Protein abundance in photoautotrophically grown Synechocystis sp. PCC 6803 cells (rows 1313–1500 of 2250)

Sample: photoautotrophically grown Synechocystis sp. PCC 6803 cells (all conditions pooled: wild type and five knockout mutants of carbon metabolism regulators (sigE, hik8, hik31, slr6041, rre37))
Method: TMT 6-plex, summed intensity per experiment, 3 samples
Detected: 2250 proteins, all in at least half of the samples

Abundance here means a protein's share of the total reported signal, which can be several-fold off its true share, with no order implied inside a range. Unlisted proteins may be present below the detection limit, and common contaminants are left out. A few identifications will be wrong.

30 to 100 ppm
{"id": "arsI2/arsI1", "name": "Arsenate reductase ArsI2"}
{"id": "atpF2", "name": "ATP synthase subunit b'"}
{"id": "ccsB", "name": "Cytochrome c biogenesis protein CcsB"}
{"id": "cph2", "name": "Phytochrome-like protein cph2"}
{"id": "csd", "name": "Probable cysteine desulfurase"}
{"id": "dfrA", "name": "Putative dihydroflavonol 4-reductase"}
{"id": "ggt", "name": "Glutathione hydrolase proenzyme"}
{"id": "ggtA", "name": "Osmoprotective compounds uptake ATP-binding protein GgtA"}
{"id": "kaiC2", "name": "Circadian clock protein KaiC2"}
{"id": "lipB", "name": "Octanoyltransferase"}
{"id": "lpxC", "name": "UDP-3-O-acyl-N-acetylglucosamine deacetylase"}
{"id": "MgdE", "name": "Monoglucosyldiacylglycerol epimerase"}
{"id": "moaC/mobA", "name": "Molybdenum cofactor biosynthesis bifunctional protein"}
{"id": "ndhD1", "name": "NAD(P)H-quinone oxidoreductase chain 4-1"}
{"id": "nhaS5", "name": "Na(+)/H(+) antiporter NhaS5"}
{"id": "panB", "name": "3-methyl-2-oxobutanoate hydroxymethyltransferase"}
{"id": "phaC", "name": "Poly(3-hydroxyalkanoate) polymerase subunit PhaC"}
{"id": "prmC", "name": "Release factor glutamine methyltransferase"}
{"id": "pth", "name": "Peptidyl-tRNA hydrolase"}
{"id": "purE", "name": "N5-carboxyaminoimidazole ribonucleotide mutase"}
{"id": "purU", "name": "Formyltetrahydrofolate deformylase"}
{"id": "ribD", "name": "Riboflavin biosynthesis protein RibD"}
{"id": "rimO", "name": "Ribosomal protein uS12 methylthiotransferase RimO"}
{"id": "secF", "name": "Protein translocase subunit SecF"}
{"id": "sll0072", "name": "Sll0072 protein"}
{"id": "sll0182", "name": "Uncharacterized ABC transporter ATP-binding protein sll0182"}
{"id": "sll0195", "name": "probable ATP-dependent protease"}
{"id": "sll0325", "name": "Sll0325 protein"}
{"id": "sll0415", "name": "Uncharacterized ABC transporter ATP-binding protein sll0415"}
{"id": "sll0424", "name": "Sll0424 protein"}
{"id": "sll0451", "name": "UPF0039 protein sll0451"}
{"id": "sll0488", "name": "Sll0488 protein"}
{"id": "sll0507", "name": "probable cation transporter"}
{"id": "sll0586", "name": "Sll0586 protein"}
{"id": "sll0595", "name": "unknown protein"}
{"id": "sll0623", "name": "unknown protein"}
{"id": "sll0626", "name": "putative neutral invertase"}
{"id": "sll0638", "name": "periplasmic protein, function unknown"}
{"id": "sll0644", "name": "probable esterase"}
{"id": "sll0862", "name": "Sll0862 protein"}
{"id": "sll0872", "name": "unknown protein"}
{"id": "sll1002", "name": "hypothetical protein YCF22"}
{"id": "sll1017", "name": "Putative ammonium transporter sll1017"}
{"id": "sll1124", "name": "two-component sensor histidine kinase, phytochrome-like protein"}
{"id": "sll1189", "name": "glycolate oxidase subunit GlcE"}
{"id": "sll1229", "name": "two-component hybrid sensor and regulator"}
{"id": "sll1253", "name": "A-adding tRNA nucleotidyltransferase"}
{"id": "sll1268", "name": "unknown protein"}
{"id": "sll1318", "name": "Sll1318 protein"}
{"id": "sll1359", "name": "unknown protein"}
{"id": "sll1399", "name": "Sll1399 protein"}
{"id": "sll1459", "name": "Putative 5'-nucleotidase alr3139"}
{"id": "sll1538", "name": "similar to beta-hexosaminidase a precursor"}
{"id": "sll1541", "name": "Apocarotenoid-15,15'-oxygenase"}
{"id": "sll1571", "name": "Sll1571 protein"}
{"id": "sll1608", "name": "Sll1608 protein"}
{"id": "sll1613", "name": "Uncharacterized protein sll1613"}
{"id": "sll1618", "name": "Sll1618 protein"}
{"id": "sll1624", "name": "two-component response regulator"}
{"id": "sll1651", "name": "hypothetical protein"}
{"id": "sll1697", "name": "Thylakoid-associated protein sll1697"}
{"id": "sll1848", "name": "putative acyltransferas"}
{"id": "sll1854", "name": "exodeoxyribonuclease III"}
{"id": "sll1871", "name": "two-component system sensory histidine kinase"}
{"id": "sll1897", "name": "Sll1897 protein"}
{"id": "sll1900", "name": "acetyltransferase"}
{"id": "sll1971", "name": "probable hexosyltransferase"}
{"id": "sll5042", "name": "probable sulfotransferase"}
{"id": "sll5066", "name": "probable plasmid partitioning protein, ParA family"}
{"id": "sll7043", "name": "unknown protein"}
{"id": "slr0023", "name": "unknown protein"}
{"id": "slr0055", "name": "anthranilate synthase component II"}
{"id": "slr0064", "name": "Putative RNA methyltransferase slr0064"}
{"id": "slr0086", "name": "similar to DnaK protein"}
{"id": "slr0105", "name": "Slr0105 protein"}
{"id": "slr0208", "name": "peptidylprolyl isomerase"}
{"id": "slr0226", "name": "unknown protein"}
{"id": "slr0236", "name": "similar to glutathione S-transferase"}
{"id": "slr0251", "name": "ATP-binding protein of ABC transporter"}
{"id": "slr0317", "name": "Slr0317 protein"}
{"id": "slr0325", "name": "Slr0325 protein"}
{"id": "slr0591", "name": "ribonucleoside-diphosphate reductase beta chain"}
{"id": "slr0596", "name": "Creatinine amidohydrolase"}
{"id": "slr0739", "name": "geranylgeranyl pyrophosphate synthase"}
{"id": "slr0829", "name": "unknown protein"}
{"id": "slr0959", "name": "Slr0959 protein"}
{"id": "slr1024", "name": "fibrillin"}
{"id": "slr1065", "name": "probable glycosyltransferase"}
{"id": "slr1081", "name": "Slr1081 protein"}
{"id": "slr1177", "name": "Slr1177 protein"}
{"id": "slr1195", "name": "Slr1195 protein"}
{"id": "slr1232", "name": "unknown protein"}
{"id": "slr1331", "name": "periplasmic processing protease"}
{"id": "slr1396", "name": "unknown protein"}
{"id": "slr1398", "name": "unknown protein"}
{"id": "slr1413", "name": "Slr1413 protein"}
{"id": "slr1414", "name": "two-component sensor histidine kinase"}
{"id": "slr1415", "name": "Slr1415 protein"}
{"id": "slr1420", "name": "probable sugar kinase"}
{"id": "slr1501", "name": "probable acetyltransferase"}
{"id": "slr1515", "name": "putative membrane protein required for bicarbonate uptake"}
{"id": "slr1521", "name": "GTP-binding protein"}
{"id": "slr1570", "name": "Slr1570 protein"}
{"id": "slr1660", "name": "Slr1660 protein"}
{"id": "slr1724", "name": "Slr1724 protein"}
{"id": "slr1739", "name": "photosystem II 13 kDa protein homolog"}
{"id": "slr1931", "name": "type 4 pilin-like protein"}
{"id": "slr2013", "name": "Slr2013 protein"}
{"id": "slr2060", "name": "Slr2060 protein"}
{"id": "slr5088", "name": "probable short-chain dehydrogenase"}
{"id": "slr8016", "name": "plasmid partitioning protein, ParB"}
{"id": "smf", "name": "Protein Smf"}
{"id": "ssl2296", "name": "Putative pterin-4-alpha-carbinolamine dehydratase"}
{"id": "ssl3044", "name": "probable ferredoxin"}
{"id": "ssl6035", "name": "unknown protein"}
{"id": "ssr3402", "name": "Uncharacterized protein ssr3402"}
{"id": "stpA", "name": "Glucosylglycerol-phosphate phosphatase"}
{"id": "thiO/thiG", "name": "Bifunctional protein ThiO/ThiG"}
{"id": "ureA", "name": "Urease subunit gamma"}
{"id": "ydiU", "name": "Protein nucleotidyltransferase YdiU"}

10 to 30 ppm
{"id": "cmpR", "protein": "HTH-type transcriptional activator CmpR"}
{"id": "cph1", "protein": "Phytochrome-like protein Cph1"}
{"id": "murA", "protein": "UDP-N-acetylglucosamine 1-carboxyvinyltransferase"}
{"id": "pta", "protein": "Phosphate acetyltransferase"}
{"id": "rbfA", "protein": "Ribosome-binding factor A"}
{"id": "recR", "protein": "Recombination protein RecR"}
{"id": "rsmA", "protein": "Ribosomal RNA small subunit methyltransferase A"}
{"id": "sll0008", "protein": "unknown protein"}
{"id": "sll0071", "protein": "Sll0071 protein"}
{"id": "sll0099", "protein": "precorrin-6y C5, 15-methyltransferase (decarboxylating)"}
{"id": "sll0100", "protein": "Probable hydrolase sll0100"}
{"id": "sll0175", "protein": "Putative ORF1"}
{"id": "sll0318", "protein": "Sll0318 protein"}
{"id": "sll0418", "protein": "2-methyl-6-phytyl-1,4-hydroquinone methyltransferase"}
{"id": "sll0647", "protein": "unknown protein"}
{"id": "sll0661", "protein": "hypothetical protein YCF35"}
{"id": "sll0779", "protein": "unknown protein"}
{"id": "sll0804", "protein": "Sll0804 protein"}
{"id": "sll0860", "protein": "Sll0860 protein"}
{"id": "sll0875", "protein": "Uncharacterized membrane protein sll0875"}
{"id": "sll0981", "protein": "unknown protein"}
{"id": "sll0994", "protein": "Sll0994 protein"}
{"id": "sll1025", "protein": "Sll1025 protein"}
{"id": "sll1142", "protein": "Sll1142 protein"}
{"id": "sll1150", "protein": "Sll1150 protein"}
{"id": "sll1222", "protein": "Sll1222 protein"}
{"id": "sll1228", "protein": "two-component hybrid sensor and regulator"}
{"id": "sll1265", "protein": "unknown protein"}
{"id": "sll1489", "protein": "circadian phase modifier CpmA homolog"}
{"id": "sll1555", "protein": "two-component hybrid sensor and regulator"}
{"id": "sll1584", "protein": "ferredoxin like protein"}
{"id": "sll1660", "protein": "Sll1660 protein"}
{"id": "sll1664", "protein": "probable glycosyl transferase"}
{"id": "sll1950", "protein": "unknown protein"}
{"id": "sll5052", "protein": "similar to exopolysaccharide export protein"}
{"id": "sll6036", "protein": "chromosome partitioning protein, ParA family"}
{"id": "slr0093", "protein": "DnAJ-like protein slr0093"}
{"id": "slr0328", "protein": "Putative low molecular weight protein-tyrosine-phosphatase slr0328"}
{"id": "slr0493", "protein": "similar to mannose-1-phosphate guanylyltransferase"}
{"id": "slr0607", "protein": "Slr0607 protein"}
{"id": "slr0625", "protein": "Slr0625 protein"}
{"id": "slr0667", "protein": "unknown protein"}
{"id": "slr0677", "protein": "Putative biopolymer transport protein ExbB-like 2"}
{"id": "slr0688", "protein": "Slr0688 protein"}
{"id": "slr0969", "protein": "precorrin methylase"}
{"id": "slr1033", "protein": "unknown protein"}
{"id": "slr1085", "protein": "probable glycosyltransferase"}
{"id": "slr1101", "protein": "Universal stress protein Slr1101"}
{"id": "slr1117", "protein": "Slr1117 protein"}
{"id": "slr1257", "protein": "unknown protein"}
{"id": "slr1315", "protein": "Slr1315 protein"}
{"id": "slr1336", "protein": "Ca(2+)/H(+) antiporter"}
{"id": "slr1435", "protein": "PmbA protein homolog"}
{"id": "slr1572", "protein": "Slr1572 protein"}
{"id": "slr1686", "protein": "Slr1686 protein"}
{"id": "slr1693", "protein": "two-component response regulator PatA subfamily"}
{"id": "slr1814", "protein": "Slr1814 protein"}
{"id": "slr1888", "protein": "4-hydroxybutyrate coenzyme A transferase."}
{"id": "slr1927", "protein": "Slr1927 protein"}
{"id": "slr1991", "protein": "adenylate cyclase"}
{"id": "slr1998", "protein": "Slr1998 protein"}
{"id": "slr2041", "protein": "probable two-component response regulator"}
{"id": "slr2071", "protein": "unknown protein"}
{"id": "slr6001", "protein": "two-component hybrid sensor and regulator"}
{"id": "slr6096", "protein": "type I restriction-modification system, M subunit (fragment)"}
{"id": "ssl3451", "protein": "Ssl3451 protein"}
{"id": "trmFO", "protein": "Methylenetetrahydrofolate--tRNA-(uracil-5-)-methyltransferase TrmFO"}
{"id": "txlA", "protein": "Thiol:disulfide interchange protein TxlA homolog"}